## Glycidyl linoleate

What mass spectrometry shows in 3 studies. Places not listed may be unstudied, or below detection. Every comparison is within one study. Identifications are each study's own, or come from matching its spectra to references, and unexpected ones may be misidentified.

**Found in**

fruit (Eriobotrya japonica) — 1 study
feces (Homo sapiens) — 1 study
blood plasma (Homo sapiens) — 1 study
feces (microbial community with Homo sapiens) — 1 study

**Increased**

age 24 months vs birth, in feces of infants and young children: 1.7× (n=40)